## Os01g0914800 – Leaf senescence protein-like in Oryza sativa [B9EVU7]

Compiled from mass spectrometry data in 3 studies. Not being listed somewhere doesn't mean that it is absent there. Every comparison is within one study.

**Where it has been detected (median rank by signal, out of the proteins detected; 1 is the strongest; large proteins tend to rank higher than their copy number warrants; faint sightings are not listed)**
seed | rank 2600 of 6000 (1 study)
leaf | rank 4100 of 6200 (1 study)

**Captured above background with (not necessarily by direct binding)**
pull-down from GPX1-overexpressing line vs wild type, in pull-downs from native extracts of 2-week-old rice seedlings: 5.2x (n=3)

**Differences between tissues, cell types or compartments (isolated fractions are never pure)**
seed vs leaf, in Oryza sativa: 4.8x higher (n=3)